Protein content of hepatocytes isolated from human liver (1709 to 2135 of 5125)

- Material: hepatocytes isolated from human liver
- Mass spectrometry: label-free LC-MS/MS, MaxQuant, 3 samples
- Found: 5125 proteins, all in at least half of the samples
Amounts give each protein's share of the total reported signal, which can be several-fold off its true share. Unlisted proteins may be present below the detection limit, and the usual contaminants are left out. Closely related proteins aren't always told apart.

gene	protein name	abundance (ppm)	detected in
ETF1	Eukaryotic peptide chain release factor subunit 1	33	3/3
NUDT6	Nucleoside diphosphate-linked moiety X motif 6	33	3/3
EIF4G2	Eukaryotic translation initiation factor 4 gamma 2	33	3/3
MT-ND4	NADH-ubiquinone oxidoreductase chain 4	33	3/3
PACSIN3	Protein kinase C and casein kinase substrate in neurons protein 3	33	3/3
LGALS1	Galectin-1	33	3/3
SAA4	Serum amyloid A-4 protein	33	3/3
RAB1B	Ras-related protein Rab-1B	33	3/3
UBE2N	Ubiquitin-conjugating enzyme E2 N	33	3/3
EPX	Eosinophil peroxidase	33	3/3
SNRPA1	U2 small nuclear ribonucleoprotein A'	33	3/3
TMEM82	Transmembrane protein 82	33	3/3
GYS1	Glycogen [starch] synthase, muscle	33	3/3
GNE	Bifunctional UDP-N-acetylglucosamine 2-epimerase/N-acetylmannosamine kinase	33	3/3
NACA	Nascent polypeptide-associated complex subunit alpha, muscle-specific form	33	3/3
FXR1	RNA-binding protein FXR1	33	3/3
TMEM63A	Mechanosensitive cation channel TMEM63A	33	3/3
EIF3I	Eukaryotic translation initiation factor 3 subunit I	33	3/3
NHERF2	Na(+)/H(+) exchange regulatory cofactor NHE-RF2	33	3/3
MRPL43	Large ribosomal subunit protein mL43	33	3/3
LDAH	Lipid droplet-associated hydrolase	32	3/3
NSFL1C	NSFL1 cofactor p47	32	3/3
RBM39	RNA-binding protein 39	32	3/3
ARGLU1	Arginine and glutamate-rich protein 1	32	3/3
TMX2	Thioredoxin-related transmembrane protein 2	32	3/3
U2SURP	U2 snRNP-associated SURP motif-containing protein	32	3/3
SMC1A	Structural maintenance of chromosomes protein 1A	32	3/3
ABCB1	ATP-dependent translocase ABCB1	32	3/3
DUSP23	Dual specificity protein phosphatase 23	32	3/3
UBE4A	Ubiquitin conjugation factor E4 A	32	3/3
DEK	Protein DEK	32	3/3
YWHAH	14-3-3 protein eta	32	3/3
FKBP8	Peptidyl-prolyl cis-trans isomerase FKBP8	32	3/3
DDX23	Probable ATP-dependent RNA helicase DDX23	32	3/3
ATP13A1	Endoplasmic reticulum transmembrane helix translocase	32	3/3
OSBP	Oxysterol-binding protein 1	32	3/3
CLCC1	Chloride channel CLIC-like protein 1	32	3/3
ATAD1	Outer mitochondrial transmembrane helix translocase	32	3/3
FLII	Protein flightless-1 homolog	32	3/3
SQSTM1	Sequestosome-1	32	3/3
AMFR	E3 ubiquitin-protein ligase AMFR	32	3/3
CCDC90B	Coiled-coil domain-containing protein 90B, mitochondrial	32	3/3
GBF1	Golgi-specific brefeldin A-resistance guanine nucleotide exchange factor 1	32	3/3
SART3	Spliceosome associated factor 3, U4/U6 recycling protein	32	3/3
WFS1	Wolframin	31	3/3
TNS1	Tensin-1	31	3/3
SHTN1	Shootin-1	31	3/3
F7	Coagulation factor VII	31	3/3
MYO1E	Unconventional myosin-Ie	31	3/3
FCGRT	IgG receptor FcRn large subunit p51	31	3/3
INF2	Inverted formin-2	31	3/3
PICALM	Phosphatidylinositol-binding clathrin assembly protein	31	3/3
CPSF6	Cleavage and polyadenylation specificity factor subunit 6	31	3/3
CD14	Monocyte differentiation antigen CD14	31	3/3
NFS1	Cysteine desulfurase	31	3/3
CPNE1	Copine-1	31	3/3
CEACAM1	Cell adhesion molecule CEACAM1	31	3/3
HOOK1	Protein Hook homolog 1	31	3/3
DCTN2	Dynactin subunit 2	31	3/3
HTRA2	Serine protease HTRA2, mitochondrial	31	3/3
PMVK	Phosphomevalonate kinase	31	3/3
LIN7C	Protein lin-7 homolog C	31	3/3
MRPL38	Large ribosomal subunit protein mL38	31	3/3
TLCD4	TLC domain-containing protein 4	31	3/3
APOA4	Apolipoprotein A-IV	31	3/3
DHODH	Dihydroorotate dehydrogenase (quinone), mitochondrial	31	3/3
MASP1	Mannan-binding lectin serine protease 1	31	3/3
PLEKHA7	Pleckstrin homology domain-containing family A member 7	31	3/3
SRP54	Signal recognition particle subunit SRP54	31	3/3
H1-10	Histone H1.10	30	3/3
POLR2B	DNA-directed RNA polymerase II subunit RPB2	30	3/3
BOK	Bcl-2-related ovarian killer protein	30	3/3
TNS2	Tensin-2	30	3/3
PAFAH2	Platelet-activating factor acetylhydrolase 2, cytoplasmic	30	3/3
EIF3J	Eukaryotic translation initiation factor 3 subunit J	30	3/3
RAB5A	Ras-related protein Rab-5A	30	3/3
GARS1	Glycine--tRNA ligase	30	3/3
ALCAM	CD166 antigen	30	3/3
CLIC1	Chloride intracellular channel protein 1	30	3/3
PPCS	Phosphopantothenate--cysteine ligase	30	3/3
MVP	Major vault protein	30	3/3
SARS2	Serine--tRNA ligase, mitochondrial	30	3/3
PDF	Peptide deformylase, mitochondrial	30	3/3
VNN1	Pantetheinase	30	3/3
NUP98	Nuclear pore complex protein Nup98-Nup96	30	3/3
ATP6V1A	V-type proton ATPase catalytic subunit A	30	3/3
SEC23B	Protein transport protein Sec23B	30	3/3
ARL6IP5	PRA1 family protein 3	30	3/3
RDH10	Retinol dehydrogenase 10	30	3/3
SYNE2	Nesprin-2	30	3/3
LBR	Delta(14)-sterol reductase LBR	30	3/3
PDLIM2	PDZ and LIM domain protein 2	30	3/3
PSMB6	Proteasome subunit beta type-6	30	3/3
CDIPT	CDP-diacylglycerol--inositol 3-phosphatidyltransferase	30	3/3
ACP1	Low molecular weight phosphotyrosine protein phosphatase	30	3/3
NMT1	Glycylpeptide N-tetradecanoyltransferase 1	29	3/3
HIP1R	Huntingtin-interacting protein 1-related protein	29	3/3
NDUFC1	NADH dehydrogenase [ubiquinone] 1 subunit C1, mitochondrial	29	3/3
ZFR	Zinc finger RNA-binding protein	29	3/3
CDC42BPB	Serine/threonine-protein kinase MRCK beta	29	3/3
MTREX	Exosome RNA helicase MTR4	29	3/3
PUF60	Poly(U)-binding-splicing factor PUF60	29	3/3
SNU13	NHP2-like protein 1	29	3/3
BAG6	Large proline-rich protein BAG6	29	3/3
RNF185	E3 ubiquitin-protein ligase RNF185	29	3/3
RLIG1	RNA ligase 1	29	2/3
PEX6	Peroxisomal ATPase PEX6	29	3/3
ARPC1A	Actin-related protein 2/3 complex subunit 1A	29	3/3
GLG1	Golgi apparatus protein 1	29	3/3
XPO1	Exportin-1	29	3/3
ELOC	Elongin-C	29	3/3
GOLT1B	Vesicle transport protein GOT1B	29	3/3
RRAS2	Ras-related protein R-Ras2	29	3/3
PEX1	Peroxisomal ATPase PEX1	29	3/3
GOLGA4	Golgin subfamily A member 4	29	3/3
ATP5IF1	ATPase inhibitor, mitochondrial	29	3/3
KYNU	Kynureninase	29	3/3
GMPPB	Mannose-1-phosphate guanylyltransferase catalytic subunit beta	29	3/3
ORMDL3	ORM1-like protein 3	29	3/3
HMOX2	Heme oxygenase 2	29	3/3
F11R	Junctional adhesion molecule A	29	3/3
ME2	NAD-dependent malic enzyme, mitochondrial	29	3/3
ERMP1	Endoplasmic reticulum metallopeptidase 1	29	3/3
PHYHD1	Phytanoyl-CoA dioxygenase domain-containing protein 1	29	3/3
FKBP5	Peptidyl-prolyl cis-trans isomerase FKBP5	29	3/3
SLC7A2	Cationic amino acid transporter 2	29	3/3
GOLGA5	Golgin subfamily A member 5	28	3/3
PLEKHA6	Pleckstrin homology domain-containing family A member 6	28	3/3
OMA1	Metalloendopeptidase OMA1, mitochondrial	28	3/3
CHID1	Chitinase domain-containing protein 1	28	3/3
SELENOS	Selenoprotein S	28	3/3
ABCF1	ATP-binding cassette sub-family F member 1	28	3/3
CNOT1	CCR4-NOT transcription complex subunit 1	28	3/3
TMEM147	BOS complex subunit TMEM147	28	3/3
PEX19/DCAF8	Peroxisomal biogenesis factor 19	28	3/3
RAB5B	Ras-related protein Rab-5B	28	3/3
CMC1	COX assembly mitochondrial protein homolog	28	3/3
HEXA	Beta-hexosaminidase subunit alpha	28	3/3
AIMP1	Aminoacyl tRNA synthase complex-interacting multifunctional protein 1	28	3/3
PTCD3	Small ribosomal subunit protein mS39	28	3/3
ACBD3	Golgi resident protein GCP60	28	3/3
ARHGAP1	Rho GTPase-activating protein 1	28	3/3
EIF5B	Eukaryotic translation initiation factor 5B	28	3/3
NAT10	RNA cytidine acetyltransferase	28	3/3
RASA4/RASA4B	Ras GTPase-activating protein 4	28	2/3
ALYREF	THO complex subunit 4	28	3/3
PDHX	Pyruvate dehydrogenase protein X component, mitochondrial	28	3/3
CAPN5	Calpain-5	28	3/3
NUDT5	ADP-sugar pyrophosphatase	28	3/3
ATP6V0A1	V-type proton ATPase 116 kDa subunit a 1	28	3/3
CPQ	Carboxypeptidase Q	28	3/3
P4HA1	Prolyl 4-hydroxylase subunit alpha-1	28	3/3
VKORC1	Vitamin K epoxide reductase complex subunit 1	28	3/3
PABPN1	Polyadenylate-binding protein 2	28	3/3
RHOT2	Mitochondrial Rho GTPase 2	27	3/3
IMPDH2	Inosine-5'-monophosphate dehydrogenase 2	27	3/3
BPNT1	3'(2'),5'-bisphosphate nucleotidase 1	27	3/3
AGPAT5	1-acyl-sn-glycerol-3-phosphate acyltransferase epsilon	27	3/3
STRAP	Serine-threonine kinase receptor-associated protein	27	3/3
GSS	Glutathione synthetase	27	3/3
CLUH	Clustered mitochondria protein homolog	27	3/3
TMEM53	Transmembrane protein 53	27	3/3
NPEPPS	Puromycin-sensitive aminopeptidase	27	3/3
CREG1	Protein CREG1	27	3/3
ATXN2L	Ataxin-2-like protein	27	3/3
EPB41	Protein 4.1	27	3/3
GPX4	Phospholipid hydroperoxide glutathione peroxidase GPX4	27	3/3
RPS29	Small ribosomal subunit protein uS14	27	3/3
SLC67A1	Solute carrier family 67 member A1	27	3/3
PRPF6	Pre-mRNA-processing factor 6	27	3/3
TXN2	Thioredoxin, mitochondrial	27	3/3
TBCA	Tubulin-specific chaperone A	27	3/3
CDC5L	Cell division cycle 5-like protein	27	3/3
ALG12	Dol-P-Man:Man(7)GlcNAc(2)-PP-Dol alpha-1,6-mannosyltransferase	27	3/3
PEX14	Peroxisomal membrane protein PEX14	27	3/3
IGKC		27	3/3
PTGR3	Prostaglandin reductase 3	27	3/3
GOSR2	Golgi SNAP receptor complex member 2	27	3/3
CTSH	Pro-cathepsin H	27	3/3
SMIM20	Small integral membrane protein 20	26	3/3
DHX30	ATP-dependent RNA helicase DHX30	26	3/3
NDUFB7	NADH dehydrogenase [ubiquinone] 1 beta subcomplex subunit 7	26	3/3
EIF3H	Eukaryotic translation initiation factor 3 subunit H	26	3/3
HSPH1	Heat shock protein 105 kDa	26	3/3
CNIH4	Protein cornichon homolog 4	26	3/3
GPHN	Gephyrin	26	3/3
ITPRID2	Protein ITPRID2	26	3/3
CLIP1	CAP-Gly domain-containing linker protein 1	26	3/3
RUVBL1	RuvB-like 1	26	3/3
ARHGEF10L	Rho guanine nucleotide exchange factor 10-like protein	26	3/3
FARSA	Phenylalanine--tRNA ligase alpha subunit	26	3/3
YARS1	Tyrosine--tRNA ligase, cytoplasmic	26	3/3
GSN	Gelsolin	26	3/3
DDX19A	ATP-dependent RNA helicase DDX19A	26	3/3
SF1	Splicing factor 1	26	3/3
KIF13B	Kinesin-like protein KIF13B	26	3/3
SLC35A3	UDP-N-acetylglucosamine transporter	26	3/3
NUP93	Nuclear pore complex protein Nup93	26	3/3
TPD52	Tumor protein D52	26	3/3
DYNC1I2	Cytoplasmic dynein 1 intermediate chain 2	26	3/3
CYP2C18	Cytochrome P450 2C18	26	3/3
S100A10	Protein S100-A10	26	3/3
ATP2B4	Plasma membrane calcium-transporting ATPase 4	26	3/3
ABCB7	Iron-sulfur clusters transporter ABCB7, mitochondrial	26	3/3
CORO1B	Coronin-1B	26	3/3
RDH5	Retinol dehydrogenase 5	26	3/3
ESRP2	Epithelial splicing regulatory protein 2	26	3/3
PBXIP1	Pre-B-cell leukemia transcription factor-interacting protein 1	25	3/3
UBTF	Nucleolar transcription factor 1	25	3/3
DLG1	Disks large homolog 1	25	3/3
ADI1	Acireductone dioxygenase	25	3/3
M6PR	Cation-dependent mannose-6-phosphate receptor	25	3/3
CPSF1	Cleavage and polyadenylation specificity factor subunit 1	25	3/3
ELMOD2	ELMO domain-containing protein 2	25	3/3
VAMP3	Vesicle-associated membrane protein 3	25	3/3
CPD	Carboxypeptidase D	25	3/3
KDELR1	ER lumen protein-retaining receptor 1	25	3/3
DBNL	Drebrin-like protein	25	3/3
SYPL1	Synaptophysin-like protein 1	25	3/3
KIAA2013	Uncharacterized protein KIAA2013	25	3/3
FAM114A1	Protein NOXP20	25	3/3
PRPF4	U4/U6 small nuclear ribonucleoprotein Prp4	25	3/3
HLA-A	HLA class I histocompatibility antigen, A alpha chain	25	3/3
TSN	Translin	25	3/3
BTF3L4	Transcription factor BTF3 homolog 4	25	3/3
ENPP1	Ectonucleotide pyrophosphatase/phosphodiesterase family member 1	25	3/3
EIF4B	Eukaryotic translation initiation factor 4B	25	3/3
RAB17	Ras-related protein Rab-17	25	3/3
CENPV	Centromere protein V	25	3/3
ROMO1	Reactive oxygen species modulator 1	25	3/3
BCAP29	B-cell receptor-associated protein 29	25	3/3
PFKFB1	6-phosphofructo-2-kinase/fructose-2,6-bisphosphatase 1	25	3/3
SAA1	Serum amyloid A-1 protein	25	3/3
RBM8A	RNA-binding protein 8A	25	3/3
RALB	Ras-related protein Ral-B	25	3/3
PELP1	Proline-, glutamic acid- and leucine-rich protein 1	25	3/3
SCYL1	N-terminal kinase-like protein	25	3/3
ARHGEF40	Rho guanine nucleotide exchange factor 40	25	3/3
DCTN1	Dynactin subunit 1	25	3/3
ARAF	Serine/threonine-protein kinase A-Raf	25	3/3
YIF1A	Protein YIF1A	25	3/3
AARS2	Alanine--tRNA ligase, mitochondrial	25	3/3
PML	Protein PML	25	3/3
PCMT1	Protein-L-isoaspartate(D-aspartate) O-methyltransferase	25	3/3
EARS2	Nondiscriminating glutamyl-tRNA synthetase EARS2, mitochondrial	25	3/3
NDUFAF3	NADH dehydrogenase [ubiquinone] 1 alpha subcomplex assembly factor 3	25	3/3
STXBP5	Syntaxin-binding protein 5	25	2/3
GLRX5	Glutaredoxin-related protein 5, mitochondrial	24	3/3
HPCAL1/HPCA	Hippocalcin-like protein 1	24	3/3
NAXD	ATP-dependent (S)-NAD(P)H-hydrate dehydratase	24	3/3
ACLY	ATP-citrate synthase	24	3/3
ASCC3	Activating signal cointegrator 1 complex subunit 3	24	3/3
PAFAH1B1	Platelet-activating factor acetylhydrolase IB subunit beta	24	3/3
SIAE	Sialate O-acetylesterase	24	3/3
ARFGEF1	Brefeldin A-inhibited guanine nucleotide-exchange protein 1	24	3/3
ACYP2	Acylphosphatase-2	24	3/3
GCHFR	GTP cyclohydrolase 1 feedback regulatory protein	24	3/3
FAM78A	Protein FAM78A	24	2/3
TFB2M	Dimethyladenosine transferase 2, mitochondrial	24	3/3
SDS	L-serine dehydratase/L-threonine deaminase	24	3/3
TPT1	Translationally-controlled tumor protein	24	3/3
GNG5	Guanine nucleotide-binding protein G(I)/G(S)/G(O) subunit gamma-5	24	3/3
AP1B1	AP-1 complex subunit beta-1	24	3/3
VAMP7	Vesicle-associated membrane protein 7	24	3/3
AP3D1	AP-3 complex subunit delta-1	24	3/3
NCBP1	Nuclear cap-binding protein subunit 1	24	3/3
ALG8	Dolichyl pyrophosphate Glc1Man9GlcNAc2 alpha-1,3-glucosyltransferase	24	3/3
NUDT9	ADP-ribose pyrophosphatase, mitochondrial	24	3/3
VKORC1L1	Vitamin K epoxide reductase complex subunit 1-like protein 1	24	3/3
NME1	Nucleoside diphosphate kinase A	24	3/3
RAP2B	Ras-related protein Rap-2b	24	3/3
CDH1	Cadherin-1	24	3/3
SLC19A3	Thiamine transporter 2	24	3/3
CLIC4	Chloride intracellular channel protein 4	24	3/3
CCAR1	Cell division cycle and apoptosis regulator protein 1	24	3/3
MT-ND6	NADH-ubiquinone oxidoreductase chain 6	24	3/3
FAM98A	Protein FAM98A	24	3/3
MGMT	Methylated-DNA--protein-cysteine methyltransferase	24	3/3
CFHR2	Complement factor H-related protein 2	24	3/3
SIL1	Nucleotide exchange factor SIL1	23	3/3
TMEM19	Transmembrane protein 19	23	3/3
DHRS2	Dehydrogenase/reductase SDR family member 2, mitochondrial	23	3/3
TMUB1	Transmembrane and ubiquitin-like domain-containing protein 1	23	3/3
PDCD11	Protein RRP5 homolog	23	3/3
VPS29	Vacuolar protein sorting-associated protein 29	23	3/3
G3BP2	Ras GTPase-activating protein-binding protein 2	23	3/3
PLXNB2	Plexin-B2	23	3/3
MSRA	Mitochondrial peptide methionine sulfoxide reductase	23	3/3
EDC4	Enhancer of mRNA-decapping protein 4	23	3/3
MT-ND2	NADH-ubiquinone oxidoreductase chain 2	23	3/3
PPP2CB	Serine/threonine-protein phosphatase 2A catalytic subunit beta isoform	23	3/3
COMTD1	Catechol O-methyltransferase domain-containing protein 1	23	3/3
DDX18	ATP-dependent RNA helicase DDX18	23	3/3
CYBC1	Cytochrome b-245 chaperone 1	23	3/3
LMF1	Lipase maturation factor 1	23	3/3
DSTN	Destrin	23	3/3
ESYT2	Extended synaptotagmin-2	23	3/3
MRPS26	Small ribosomal subunit protein mS26	23	3/3
TRAF4	TNF receptor-associated factor 4	23	3/3
HKDC1	Hexokinase HKDC1	23	2/3
STX5	Syntaxin-5	23	3/3
NARS1	Asparagine--tRNA ligase, cytoplasmic	23	3/3
PEX11A	Peroxisomal membrane protein 11A	23	3/3
NPC2	NPC intracellular cholesterol transporter 2	23	3/3
TIMMDC1	Complex I assembly factor TIMMDC1, mitochondrial	23	3/3
VPS45	Vacuolar protein sorting-associated protein 45	23	3/3
ANXA9	Annexin A9	23	3/3
TNPO1	Transportin-1	23	3/3
RCC1	Regulator of chromosome condensation	23	3/3
PTGES2	Prostaglandin E synthase 2	23	3/3
MRPS7	Small ribosomal subunit protein uS7m	23	3/3
MECR	Enoyl-[acyl-carrier-protein] reductase, mitochondrial	22	3/3
HBA2		22	3/3
DNAJC13	DnaJ homolog subfamily C member 13	22	3/3
RNF213	E3 ubiquitin-protein ligase RNF213	22	3/3
NUDT8	Mitochondrial coenzyme A diphosphatase NUDT8	22	3/3
ABCD4	Lysosomal cobalamin transporter ABCD4	22	3/3
PURA	Transcriptional activator protein Pur-alpha	22	3/3
TRA2B	Transformer-2 protein homolog beta	22	3/3
UAP1	UDP-N-acetylhexosamine pyrophosphorylase	22	3/3
RBP5	Retinol-binding protein 5	22	3/3
ATPAF1	ATP synthase mitochondrial F1 complex assembly factor 1	22	3/3
AQP11	Aquaporin-11	22	3/3
AK1	Adenylate kinase isoenzyme 1	22	3/3
GNA11	Guanine nucleotide-binding protein subunit alpha-11	22	3/3
API5	Apoptosis inhibitor 5	22	3/3
BANF1	Barrier-to-autointegration factor	22	3/3
MRPL19	Large ribosomal subunit protein bL19m	22	3/3
FERMT2	Fermitin family homolog 2	22	3/3
TMEM70	Transmembrane protein 70, mitochondrial	22	3/3
GBP1	Guanylate-binding protein 1	22	3/3
COQ3	Ubiquinone biosynthesis O-methyltransferase, mitochondrial	22	3/3
ABCD1	ATP-binding cassette sub-family D member 1	22	3/3
YARS2	Tyrosine--tRNA ligase, mitochondrial	22	3/3
XRN2	5'-3' exoribonuclease 2	22	3/3
ATL2	Atlastin-2	22	3/3
RAB3GAP2	Rab3 GTPase-activating protein non-catalytic subunit	22	3/3
CD63	CD63 antigen	22	3/3
ACBD4	Acyl-CoA-binding domain-containing protein 4	22	3/3
NANS	N-acetylneuraminate-9-phosphate synthase	22	3/3
EFHD2	EF-hand domain-containing protein D2	22	3/3
GSPT1	Eukaryotic peptide chain release factor GTP-binding subunit ERF3A	22	3/3
ARHGAP35	Rho GTPase-activating protein 35	22	3/3
OLA1	Obg-like ATPase 1	22	3/3
EMC3	ER membrane protein complex subunit 3	22	3/3
MFF	Mitochondrial fission factor	22	3/3
RAD50	DNA repair protein RAD50	22	3/3
LMAN2L	VIP36-like protein	22	3/3
GORASP2	Golgi reassembly-stacking protein 2	22	3/3
F2	Prothrombin	22	3/3
DHRSX	Polyprenol dehydrogenase	22	3/3
PDXP	Chronophin	22	3/3
DCAKD	Dephospho-CoA kinase domain-containing protein	22	3/3
NEMF	Ribosome quality control complex subunit NEMF	22	3/3
SPG7	Mitochondrial inner membrane m-AAA protease component paraplegin	22	3/3
LLGL2	LLGL scribble cell polarity complex component 2	21	3/3
SART1	U4/U6.U5 tri-snRNP-associated protein 1	21	3/3
STARD10	START domain-containing protein 10	21	3/3
TCERG1	Transcription elongation regulator 1	21	3/3
PDXK	Pyridoxal kinase	21	3/3
TMEM175	Endosomal/lysosomal proton channel TMEM175	21	3/3
CIDEB	Lipid transferase CIDEB	21	3/3
LBP	Lipopolysaccharide-binding protein	21	3/3
NEU1	Sialidase-1	21	3/3
PROS1	Vitamin K-dependent protein S	21	3/3
STAT6	Signal transducer and activator of transcription 6	21	3/3
GOLM2	Protein GOLM2	21	3/3
DNM1L	Dynamin-1-like protein	21	3/3
CDH2	Cadherin-2	21	3/3
MT-ATP8	ATP synthase F(0) complex subunit 8	21	3/3
TAF15	TATA-binding protein-associated factor 2N	21	3/3
ADRM1	Proteasomal ubiquitin receptor ADRM1	21	3/3
ARFGEF2	Brefeldin A-inhibited guanine nucleotide-exchange protein 2	21	3/3
FAM210A	Protein FAM210A	21	3/3
ATXN2	Ataxin-2	21	3/3
CASK	Peripheral plasma membrane protein CASK	21	3/3
CTSC	Dipeptidyl peptidase 1	21	3/3
MTOR	Serine/threonine-protein kinase mTOR	21	3/3
DMD	Dystrophin	21	3/3
MRPS34	Small ribosomal subunit protein mS34	21	3/3
MIX23	Protein MIX23	21	3/3
SDSL	Serine dehydratase-like	21	3/3
MYO1F	Unconventional myosin-If	21	3/3
PPP1CB	Serine/threonine-protein phosphatase PP1-beta catalytic subunit	21	3/3
SURF1	Surfeit locus protein 1	21	3/3
TMTC3	Protein O-mannosyl-transferase TMTC3	21	3/3
PLIN2	Perilipin-2	21	2/3
EMD	Emerin	21	3/3
FASTKD5	FAST kinase domain-containing protein 5, mitochondrial	21	3/3
ALG11	GDP-Man:Man(3)GlcNAc(2)-PP-Dol alpha-1,2-mannosyltransferase	21	3/3
TPD52L2	Tumor protein D54	21	3/3
CLRN3	Clarin-3	21	3/3
VARS2	Valine--tRNA ligase, mitochondrial	21	3/3
MRPL1	Large ribosomal subunit protein uL1m	21	3/3
PRKAR1A	cAMP-dependent protein kinase type I-alpha regulatory subunit	20	3/3
PKP4	Plakophilin-4	20	3/3
SUPT5H	Transcription elongation factor SPT5	20	3/3
CAMK1	Calcium/calmodulin-dependent protein kinase type 1	20	3/3
TMEM245	Transmembrane protein 245	20	3/3
PPP1R7	Protein phosphatase 1 regulatory subunit 7	20	3/3
SLC27A4	Long-chain fatty acid transport protein 4	20	3/3
EHBP1	EH domain-binding protein 1	20	3/3
SMU1	WD40 repeat-containing protein SMU1	20	3/3
ABLIM1	Actin-binding LIM protein 1	20	3/3
RAI14	Ankycorbin	20	3/3
MGAT2	Alpha-1,6-mannosyl-glycoprotein 2-beta-N-acetylglucosaminyltransferase	20	3/3
HARS1	Histidine--tRNA ligase, cytoplasmic	20	3/3
CD68	Macrosialin	20	3/3
TBL3	Transducin beta-like protein 3	20	3/3
ILK	Scaffold protein ILK	20	3/3
NUP160	Nuclear pore complex protein Nup160	20	3/3
TM9SF4	Transmembrane 9 superfamily member 4	20	3/3
TBC1D17	TBC1 domain family member 17	20	3/3
PLOD3	Multifunctional procollagen lysine hydroxylase and glycosyltransferase LH3	20	3/3
CHST13	Carbohydrate sulfotransferase 13	20	3/3
PLA2G12B	Group XIIB secretory phospholipase A2-like protein	20	3/3
MBNL1	Muscleblind-like protein 1	20	3/3
EIF2B4	Translation initiation factor eIF2B subunit delta	20	3/3
ACY3	N-acyl-aromatic-L-amino acid amidohydrolase (carboxylate-forming)	20	3/3
RFT1	Man(5)GlcNAc(2)-PP-dolichol translocation protein RFT1	20	3/3
PEX3	Peroxisomal biogenesis factor 3	20	3/3
ANK3	Ankyrin-3	20	3/3
USP24	Ubiquitin carboxyl-terminal hydrolase 24	20	3/3
ALG3	Dol-P-Man:Man(5)GlcNAc(2)-PP-Dol alpha-1,3-mannosyltransferase	20	3/3
DRG1	Developmentally-regulated GTP-binding protein 1	20	3/3
CYB561D2	Transmembrane reductase CYB561D2	20	3/3
CAST	Calpastatin	20	3/3